**Lipocalin 11 (Lcn11), Mus musculus**

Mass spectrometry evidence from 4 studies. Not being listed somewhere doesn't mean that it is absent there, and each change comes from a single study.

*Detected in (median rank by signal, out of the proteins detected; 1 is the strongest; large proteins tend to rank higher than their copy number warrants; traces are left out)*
* urine; no. 98 of 400 (2 studies, 88 to 110)
* lacrimal gland; no. 400 of 1500 (1 study)
* forepaw; no. 1000 of 1800 (1 study)